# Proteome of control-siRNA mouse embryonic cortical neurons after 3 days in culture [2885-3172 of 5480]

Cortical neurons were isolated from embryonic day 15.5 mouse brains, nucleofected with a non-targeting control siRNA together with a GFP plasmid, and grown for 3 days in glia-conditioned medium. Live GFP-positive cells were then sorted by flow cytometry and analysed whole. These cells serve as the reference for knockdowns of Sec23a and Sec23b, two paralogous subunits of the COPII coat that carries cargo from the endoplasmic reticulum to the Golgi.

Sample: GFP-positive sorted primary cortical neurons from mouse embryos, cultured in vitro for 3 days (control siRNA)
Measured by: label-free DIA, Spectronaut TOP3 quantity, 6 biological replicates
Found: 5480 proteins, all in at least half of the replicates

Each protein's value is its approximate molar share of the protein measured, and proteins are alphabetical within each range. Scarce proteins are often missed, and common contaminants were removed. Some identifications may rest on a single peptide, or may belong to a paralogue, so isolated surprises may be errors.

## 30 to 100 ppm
Abat (4-aminobutyrate aminotransferase, mitochondrial) [P61922]
Abhd12 (Lysophosphatidylserine lipase ABHD12) [Q99LR1]
Acad8 (Isobutyryl-CoA dehydrogenase, mitochondrial) [Q9D7B6]
Acbd6 (Acyl-CoA-binding domain-containing protein 6) [Q9D061]
Add3 (Gamma-adducin) [Q9QYB5]
Aftph (Aftiphilin) [Q80WT5]
Agap1 (Arf-GAP with GTPase, ANK repeat and PH domain-containing protein 1) [Q8BXK8]
Aif1l (Allograft inflammatory factor 1-like) [Q9EQX4]
Ak4 (Adenylate kinase 4, mitochondrial) [Q9WUR9]
Alg5 (Dolichyl-phosphate beta-glucosyltransferase) [Q9DB25]
Anapc2 (Anaphase-promoting complex subunit 2) [Q8BZQ7]
Angel2 (Protein angel homolog 2) [Q8K1C0]
Ankle2 (Ankyrin repeat and LEM domain-containing protein 2) [Q6P1H6]
Ankrd46 (Ankyrin repeat domain-containing protein 46) [Q8BTZ5]
Ap1s1 (AP-1 complex subunit sigma-1A) [P61967]
Aqr (RNA helicase aquarius) [Q8CFQ3]
Arb2a (Cotranscriptional regulator ARB2A) [Q3TNH5]
Arl2 (ADP-ribosylation factor-like protein 2) [Q9D0J4]
Arl6ip6 (ADP-ribosylation factor-like protein 6-interacting protein 6) [Q8BH07]
Armh3 (Armadillo-like helical domain-containing protein 3) [Q6PD19]
Arpin (Arpin) [Q9D0A3]
Atf2 (Cyclic AMP-dependent transcription factor ATF-2) [P16951]
Atp2b1 (Plasma membrane calcium-transporting ATPase 1) [G5E829]
Atp6ap2 (Renin receptor) [Q9CYN9]
Auh (Methylglutaconyl-CoA hydratase, mitochondrial) [Q9JLZ3]
Avl9 (Late secretory pathway protein AVL9 homolog) [Q80U56]
Bace1 (Beta-secretase 1) [P56818]
Bckdhb (2-oxoisovalerate dehydrogenase subunit beta, mitochondrial) [Q6P3A8]
Bcl11b (B-cell lymphoma/leukemia 11B) [Q99PV8]
Bloc1s1 (Biogenesis of lysosome-related organelles complex 1 subunit 1) [O55102]
Bop1 (Ribosome biogenesis protein BOP1) [P97452]
Bphl (Serine hydrolase BPHL) [Q8R164]
Brd2 (Bromodomain-containing protein 2) [Q7JJ13]
Brsk2 (Serine/threonine-protein kinase BRSK2) [Q69Z98]
Bsdc1 (BSD domain-containing protein 1) [Q80Y55]
Carnmt1 (Carnosine N-methyltransferase) [Q80UY1]
Casc3 (Protein CASC3) [Q8K3W3]
Cask (Peripheral plasma membrane protein CASK) [O70589]
Cbr4 (3-oxoacyl-[acyl-carrier-protein] reductase) [Q91VT4]
Cbx6 (Chromobox protein homolog 6) [Q9DBY5]
Ccdc134 (Coiled-coil domain-containing protein 134) [Q8C7V8]
Ccdc177 (Coiled-coil domain-containing protein 177) [Q3UHB8]
Ccnt1 (Cyclin-T1) [Q9QWV9]
Cdc123 (Translation initiation factor eIF2 assembly protein) [Q8CII2]
Cdc27 (Cell division cycle protein 27 homolog) [A2A6Q5]
Cdc42bpa (Serine/threonine-protein kinase MRCK alpha) [Q3UU96]
Cdk6 (Cyclin-dependent kinase 6) [Q64261]
Chmp1b1 (Charged multivesicular body protein 1B1) [Q99LU0]
Cnot11 (CCR4-NOT transcription complex subunit 11) [Q9CWN7]
Commd3 (COMM domain-containing protein 3) [Q63829]
Cops7a (COP9 signalosome complex subunit 7a) [Q9CZ04]
Crebbp (Histone lysine acetyltransferase CREBBP) [P45481]
Crot (Peroxisomal carnitine O-octanoyltransferase) [Q9DC50]
Crtc1 (CREB-regulated transcription coactivator 1) [Q68ED7]
Crtc3 (CREB-regulated transcription coactivator 3) [Q91X84]
Csnk2a2 (Casein kinase II subunit alpha') [O54833]
Ctif (CBP80/20-dependent translation initiation factor) [Q6PEE2]
Cuedc2 (CUE domain-containing protein 2) [Q9CXX9]
Cul4a (Cullin-4A) [Q3TCH7]
Cuta (Protein CutA) [Q9CQ89]
Cwc25 (Pre-mRNA-splicing factor CWC25 homolog) [Q9DBF7]
Cwc27 (Spliceosome-associated protein CWC27 homolog) [Q3TKY6]
Dck (Deoxycytidine kinase) [P43346]
Dcun1d1 (DCN1-like protein 1) [Q9QZ73]
Dennd10 (DENN domain-containing protein 10) [Q9D8N2]
Derl1 (Derlin-1) [Q99J56]
Dguok (Deoxyguanosine kinase, mitochondrial) [Q9QX60]
Dhodh (Dihydroorotate dehydrogenase (quinone), mitochondrial) [O35435]
Dlg1 (Disks large homolog 1) [Q811D0]
Dnph1 (5-hydroxymethyl-dUMP N-hydrolase) [Q80VJ3]
Dnttip2 (Deoxynucleotidyltransferase terminal-interacting protein 2) [Q8R2M2]
Dst (Dystonin) [Q91ZU6]
Dtymk (Thymidylate kinase) [P97930]
Edc3 (Enhancer of mRNA-decapping protein 3) [Q8K2D3]
Eefsec (Selenocysteine-specific elongation factor) [Q9JHW4]
Eif1b (Eukaryotic translation initiation factor 1b) [Q9CXU9]
Eml2 (Echinoderm microtubule-associated protein-like 2) [Q7TNG5]
Eno2 (Gamma-enolase) [P17183]
Eomes (Eomesodermin homolog) [O54839]
Exoc5 (Exocyst complex component 5) [Q3TPX4]
Fam177a1 (Protein FAM177A1) [Q8BR63]
Fam241b (Protein FAM241B) [Q9D882]
Far1 (Fatty acyl-CoA reductase 1) [Q922J9]
Fez1 (Fasciculation and elongation protein zeta-1) [Q8K0X8]
Fn1 (Fibronectin) [P11276]
Fndc3a (Fibronectin type-III domain-containing protein 3A) [Q8BX90]
Ftsj3 (pre-rRNA 2'-O-ribose RNA methyltransferase FTSJ3) [Q9DBE9]
Fxn (Frataxin, mitochondrial) [O35943]
Gatad1 (GATA zinc finger domain-containing protein 1) [Q920S3]
Gba1 (Lysosomal acid glucosylceramidase) [P17439]
Get4 (Golgi to ER traffic protein 4 homolog) [Q9D1H7]
Gfer (FAD-linked sulfhydryl oxidase ALR) [P56213]
Gfpt1 (Glutamine--fructose-6-phosphate aminotransferase [isomerizing] 1) [P47856]
Ggh (Gamma-glutamyl hydrolase) [Q9Z0L8]
Ggt7 (Glutathione hydrolase 7) [Q99JP7]
Gipc1 (PDZ domain-containing protein GIPC1) [Q9Z0G0]
Gmppa (Mannose-1-phosphate guanylyltransferase regulatory subunit alpha) [Q922H4]
Gnl2 (Nucleolar GTP-binding protein 2) [Q99LH1]
Golim4 (Golgi integral membrane protein 4) [Q8BXA1]
Gpatch11 (G patch domain-containing protein 11) [Q3UFS4]
Gpd1 (Glycerol-3-phosphate dehydrogenase [NAD(+)], cytoplasmic) [P13707]
Grk2 (Beta-adrenergic receptor kinase 1) [Q99MK8]
Grn (Progranulin) [P28798]
Gsta4 (Glutathione S-transferase A4) [P24472]
Gstz1 (Maleylacetoacetate isomerase) [Q9WVL0]
Gtf3c1 (General transcription factor 3C polypeptide 1) [Q8K284]
Gtf3c2 (General transcription factor 3C polypeptide 2) [Q8BL74]
Hacd2 (Very-long-chain (3R)-3-hydroxyacyl-CoA dehydratase 2) [Q9D3B1]
Hexa (Beta-hexosaminidase subunit alpha) [P29416]
Hmg20b (SWI/SNF-related matrix-associated actin-dependent regulator of chromatin subfamily E member 1-related) [Q9Z104]
Hspa12a (Heat shock 70 kDa protein 12A) [Q8K0U4]
Hspa1b/Hspa1a (Heat shock 70 kDa protein 1B) [P17879]
Inip (SOSS complex subunit C) [Q3TXT3]
Inpp4a (Inositol polyphosphate-4-phosphatase type I A) [Q9EPW0]
IntS13 (Integrator complex subunit 13) [Q8QZV7]
Itpk1 (Inositol-tetrakisphosphate 1-kinase) [Q8BYN3]
Jup (Junction plakoglobin) [Q02257]
Kalrn (Kalirin) [A2CG49]
Kat7 (Histone acetyltransferase KAT7) [Q5SVQ0]
Katnal1 (Katanin p60 ATPase-containing subunit A-like 1) [Q8K0T4]
Kdm4b (Lysine-specific demethylase 4B) [Q91VY5]
Kdm5b (Lysine-specific demethylase 5B) [Q80Y84]
Kif4 (Chromosome-associated kinesin KIF4) [P33174]
Lamtor2 (Ragulator complex protein LAMTOR2) [Q9JHS3]
Lamtor5 (Ragulator complex protein LAMTOR5) [Q9D1L9]
Lemd2 (LEM domain-containing protein 2) [Q6DVA0]
Limd2 (LIM domain-containing protein 2) [Q8BGB5]
Llgl1 (Lethal(2) giant larvae protein homolog 1) [Q80Y17]
Lrp1 (Prolow-density lipoprotein receptor-related protein 1) [Q91ZX7]
Lxn (Latexin) [P70202]
Lyar (Cell growth-regulating nucleolar protein) [Q08288]
Lyrm2 (LYR motif-containing protein 2) [Q8R033]
Maco1 (Macoilin) [Q7TQE6]
Magt1 (Dolichyl-diphosphooligosaccharide--protein glycosyltransferase subunit MAGT1) [Q9CQY5]
Map2k5 (Dual specificity mitogen-activated protein kinase kinase 5) [Q9WVS7]
Map3k7 (Mitogen-activated protein kinase kinase kinase 7) [Q62073]
Mast1 (Microtubule-associated serine/threonine-protein kinase 1) [Q9R1L5]
Mdc1 (Mediator of DNA damage checkpoint protein 1) [Q5PSV9]
Mecr (Enoyl-[acyl-carrier-protein] reductase, mitochondrial) [Q9DCS3]
Mex3d (RNA-binding protein MEX3D) [Q3UE17]
Mogs (Mannosyl-oligosaccharide glucosidase) [Q80UM7]
Mpc1 (Mitochondrial pyruvate carrier 1) [P63030]
Mrpl15 (Large ribosomal subunit protein uL15m) [Q9CPR5]
Mrpl18 (Large ribosomal subunit protein uL18m) [Q9CQL5]
Mrpl27 (Large ribosomal subunit protein bL27m) [Q99N92]
Mrpl39 (Large ribosomal subunit protein mL39) [Q9JKF7]
Mrpl40 (Large ribosomal subunit protein mL40) [Q9Z2Q5]
Mrpl43 (Large ribosomal subunit protein mL43) [Q99N89]
Mrpl46 (Large ribosomal subunit protein mL46) [Q9EQI8]
Mrpl53 (Large ribosomal subunit protein mL53) [Q9D1H8]
Mrps16 (Small ribosomal subunit protein bS16m) [Q9CPX7]
Mrps9 (Small ribosomal subunit protein uS9m) [Q9D7N3]
Mtnd5 (NADH-ubiquinone oxidoreductase chain 5) [P03921]
Mtss2 (Protein MTSS 2) [Q6P9S0]
Myo6 (Unconventional myosin-VI) [Q64331]
Myt1 (Myelin transcription factor 1) [Q8CFC2]
Naa25 (N-alpha-acetyltransferase 25, NatB auxiliary subunit) [Q8BWZ3]
Nadk2 (NAD kinase 2, mitochondrial) [Q8C5H8]
Ncs1 (Neuronal calcium sensor 1) [Q8BNY6]
Ndrg4 (Protein NDRG4) [Q8BTG7]
Ndufaf1 (Complex I intermediate-associated protein 30, mitochondrial) [Q9CWX2]
Nol10 (Nucleolar protein 10) [Q5RJG1]
Nrbp1 (Nuclear receptor-binding protein) [Q99J45]
Nsg2 (Neuronal vesicle trafficking-associated protein 2) [P47759]
Ntan1 (Protein N-terminal asparagine amidohydrolase) [Q64311]
Ntm (Neurotrimin) [Q99PJ0]
Oard1 (ADP-ribose glycohydrolase OARD1) [Q8R5F3]
Osbpl11 (Oxysterol-binding protein-related protein 11) [Q8CI95]
Osbpl9 (Oxysterol-binding protein-related protein 9) [A2A8Z1]
P33monox (Putative monooxygenase p33MONOX) [Q9DBN4]
Pacc1 (Proton-activated chloride channel) [Q9D771]
Pag1 (Phosphoprotein associated with glycosphingolipid-enriched microdomains 1) [Q3U1F9]
Patl1 (Protein PAT1 homolog 1) [Q3TC46]
Paxbp1 (PAX3- and PAX7-binding protein 1) [P58501]
Pbk (Lymphokine-activated killer T-cell-originated protein kinase) [Q9JJ78]
Pcid2 (PCI domain-containing protein 2) [Q8BFV2]
Pclaf (PCNA-associated factor) [Q9CQX4]
Pde1b (Dual specificity calcium/calmodulin-dependent 3',5'-cyclic nucleotide phosphodiesterase 1B) [Q01065]
Pde4dip (Myomegalin) [Q80YT7]
Pdk2 ([Pyruvate dehydrogenase (acetyl-transferring)] kinase isozyme 2, mitochondrial) [Q9JK42]
Pef1 (Peflin) [Q8BFY6]
Pmvk (Phosphomevalonate kinase) [Q9D1G2]
Pnp (Purine nucleoside phosphorylase) [P23492]
Poldip2 (Polymerase delta-interacting protein 2) [Q91VA6]
Polr2h (DNA-directed RNA polymerases I, II, and III subunit RPABC3) [Q923G2]
Ppfia3 (Liprin-alpha-3) [P60469]
Ppm1a (Protein phosphatase 1A) [P49443]
Ppm1l (Protein phosphatase 1L) [Q8BHN0]
Ppp4r3b (Serine/threonine-protein phosphatase 4 regulatory subunit 3B) [Q922R5]
Ppwd1 (Peptidylprolyl isomerase domain and WD repeat-containing protein 1) [Q8CEC6]
Prkce (Protein kinase C epsilon type) [P16054]
Pten (Phosphatidylinositol 3,4,5-trisphosphate 3-phosphatase and dual-specificity protein phosphatase PTEN) [O08586]
Ptprs (Receptor-type tyrosine-protein phosphatase S) [B0V2N1]
Q80X32 (UPF0461 protein C5orf24 homolog)
Rab4b (Ras-related protein Rab-4B) [Q91ZR1]
Rabac1 (Prenylated Rab acceptor protein 1) [Q9Z0S9]
Rb1 (Retinoblastoma-associated protein) [P13405]
Rbm4 (RNA-binding protein 4) [Q8C7Q4]
Rbm42 (RNA-binding protein 42) [Q91V81]
Rbm7 (RNA-binding protein 7) [Q9CQT2]
Rbp1 (Retinol-binding protein 1) [Q00915]
Rdh14 (Retinol dehydrogenase 14) [Q9ERI6]
Riok1 (Serine/threonine-protein kinase RIO1) [Q922Q2]
Riok3 (Serine/threonine-protein kinase RIO3) [Q9DBU3]
Rock2 (Rho-associated protein kinase 2) [P70336]
Rpf2 (Ribosome production factor 2 homolog) [Q9JJ80]
Rps6ka3 (Ribosomal protein S6 kinase alpha-3) [P18654]
Rrm2 (Ribonucleoside-diphosphate reductase subunit M2) [P11157]
Rrp12 (RRP12-like protein) [Q6P5B0]
Rsrc1 (Serine/Arginine-related protein 53) [Q9DBU6]
Scamp1 (Secretory carrier-associated membrane protein 1) [Q8K021]
Sclt1 (Sodium channel and clathrin linker 1) [G5E861]
Scrib (Protein scribble homolog) [Q80U72]
Scyl1 (N-terminal kinase-like protein) [Q9EQC5]
Sde2 (Splicing regulator SDE2) [Q8K1J5]
Sdf2 (Stromal cell-derived factor 2) [Q9DCT5]
Seh1l (Nucleoporin SEH1) [Q8R2U0]
Selenbp1/Selenbp2 (Methanethiol oxidase) [P17563]
Septin8 (Septin-8) [Q8CHH9]
Setd2 (Histone-lysine N-methyltransferase SETD2) [E9Q5F9]
Sfswap (Splicing factor, suppressor of white-apricot homolog) [Q3USH5]
Sfxn5 (Sideroflexin-5) [Q925N0]
Sgf29 (SAGA-associated factor 29) [Q9DA08]
Slk (STE20-like serine/threonine-protein kinase) [O54988]
Smg1 (Serine/threonine-protein kinase SMG1) [Q8BKX6]
Snx5 (Sorting nexin-5) [Q9D8U8]
Spen (Msx2-interacting protein) [Q62504]
Spg21 (Maspardin) [Q9CQC8]
Sppl2a (Signal peptide peptidase-like 2A) [Q9JJF9]
Spryd4 (SPRY domain-containing protein 4) [Q91WK1]
Ssbp2 (Single-stranded DNA-binding protein 2) [Q9CYZ8]
Stard7 (StAR-related lipid transfer protein 7, mitochondrial) [Q8R1R3]
Stk3 (Serine/threonine-protein kinase 3) [Q9JI10]
Stx5 (Syntaxin-5) [Q8K1E0]
Szrd1 (SUZ RNA-binding domain-containing) [Q6NXN1]
Taco1 (Translational activator of cytochrome c oxidase 1) [Q8K0Z7]
Tasor (Protein TASOR) [Q69ZR9]
Tbc1d15 (TBC1 domain family member 15) [Q9CXF4]
Tbl3 (Transducin beta-like protein 3) [Q8C4J7]
Tbpl1 (TATA box-binding protein-like 1) [P62340]
Tcf12 (Transcription factor 12) [Q61286]
Terf2ip (Telomeric repeat-binding factor 2-interacting protein 1) [Q91VL8]
Tgfbi (Transforming growth factor-beta-induced protein ig-h3) [P82198]
Thap11 (THAP domain-containing protein 11) [Q9JJD0]
Thoc5 (THO complex subunit 5 homolog) [Q8BKT7]
Thoc7 (THO complex subunit 7 homolog) [Q7TMY4]
Thumpd3 (tRNA (guanine(6)-N(2))-methyltransferase THUMP3) [P97770]
Timm22 (Mitochondrial import inner membrane translocase subunit Tim22) [Q9CQ85]
Timm23 (Mitochondrial import inner membrane translocase subunit Tim23) [Q9WTQ8]
Tm9sf3 (Transmembrane 9 superfamily member 3) [Q9ET30]
Tma16 (Translation machinery-associated protein 16) [Q9CR02]
Tmem106b (Transmembrane protein 106B) [Q80X71]
Tmem109 (Voltage-gated monoatomic cation channel TMEM109) [Q3UBX0]
Tmem263 (Transmembrane protein 263) [Q9DAM7]
Tmem70 (Transmembrane protein 70, mitochondrial) [Q921N7]
Tnrc6a (Trinucleotide repeat-containing gene 6A protein) [Q3UHK8]
Top3b (DNA topoisomerase 3-beta-1) [Q9Z321]
Tpmt (Thiopurine S-methyltransferase) [O55060]
Tpp1 (Tripeptidyl-peptidase 1) [O89023]
Trappc12 (Trafficking protein particle complex subunit 12) [Q8K2L8]
Trappc2l (Trafficking protein particle complex subunit 2-like protein) [Q9JME7]
Trappc4 (Trafficking protein particle complex subunit 4) [Q9ES56]
Trrap (Transformation/transcription domain-associated protein) [Q80YV3]
Tsfm (Elongation factor Ts, mitochondrial) [Q9CZR8]
Ttc33 (Tetratricopeptide repeat protein 33) [Q9D6K7]
Tut7 (Terminal uridylyltransferase 7) [Q5BLK4]
Twf2 (Twinfilin-2) [Q9Z0P5]
Ube2z (Ubiquitin-conjugating enzyme E2 Z) [Q3UE37]
Uqcc2 (Ubiquinol-cytochrome c reductase complex assembly factor 2) [Q9CQY6]
Usp11 (Ubiquitin carboxyl-terminal hydrolase 11) [Q99K46]
Usp15 (Ubiquitin carboxyl-terminal hydrolase 15) [Q8R5H1]
Utp18 (U3 small nucleolar RNA-associated protein 18 homolog) [Q5SSI6]
Vamp2 (Vesicle-associated membrane protein 2) [P63044]
Vamp7 (Vesicle-associated membrane protein 7) [P70280]
Vash1 (Tubulinyl-Tyr carboxypeptidase 1) [Q8C1W1]
Vps18 (Vacuolar protein sorting-associated protein 18 homolog) [Q8R307]
Vps25 (Vacuolar protein-sorting-associated protein 25) [Q9CQ80]
Vps33b (Vacuolar protein sorting-associated protein 33B) [P59016]
Wasf2 (Actin-binding protein WASF2) [Q8BH43]
Wdr13 (WD repeat-containing protein 13) [Q91V09]
Wdr43 (WD repeat-containing protein 43) [Q6ZQL4]
Wdr48 (WD repeat-containing protein 48) [Q8BH57]
Wnk1 (Serine/threonine-protein kinase WNK1) [P83741]
Wnk3 (Serine/threonine-protein kinase WNK3) [Q80XP9]
Xrn1 (5'-3' exoribonuclease 1) [P97789]
Yif1b (Protein YIF1B) [Q9CX30]
Yipf3 (Protein YIPF3) [Q3UDR8]
Znf131 (Zinc finger protein 131) [Q8K3J5]